# Tc00.1047053509717.20 (Acetyltransferase component of pyruvate dehydrogenase complex), Trypanosoma cruzi [Q4DMG9]

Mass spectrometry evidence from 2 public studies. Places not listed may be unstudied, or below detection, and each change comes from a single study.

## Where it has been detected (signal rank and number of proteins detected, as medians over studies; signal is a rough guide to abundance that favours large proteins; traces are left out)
epimastigotes [#220 of 7500 (1 study)]
amastigotes [#250 of 4700 (1 study)]
trypomastigotes [#300 of 3400 (1 study)]
cultured cells [#810 of 1900 (1 study)]